# Mdh1 – Malate dehydrogenase in Cricetulus griseus [G3HDQ2]

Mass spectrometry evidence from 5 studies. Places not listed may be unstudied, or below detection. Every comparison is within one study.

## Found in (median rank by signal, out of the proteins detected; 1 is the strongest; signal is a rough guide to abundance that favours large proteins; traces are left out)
- CHO-K1 cells; rank 160 of 3700 (4 studies, 120 to 340)
- CHO-K1GS cells; rank 310 of 4700 (1 study)

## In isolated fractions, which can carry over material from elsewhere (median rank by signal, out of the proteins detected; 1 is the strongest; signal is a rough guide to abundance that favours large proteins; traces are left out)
- CHO cells, culture medium; rank 21 of 1400 (1 study)

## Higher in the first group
- stationary phase (168 h) vs exponential growth phase (96 h), in non-antibody-producing CHO-K1GS cells grown in shake-flask culture: 1.5x (n=4)